Felis catus A0ABI7X0R5 Anaphylatoxin-like domain-containing protein

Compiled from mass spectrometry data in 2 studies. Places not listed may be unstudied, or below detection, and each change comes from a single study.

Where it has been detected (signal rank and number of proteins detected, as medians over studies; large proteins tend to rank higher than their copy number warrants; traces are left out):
blood serum [no. 54 of 140 (1 study)]
renal medulla [no. 910 of 2400 (1 study)]
renal cortex [no. 1300 of 2600 (1 study)]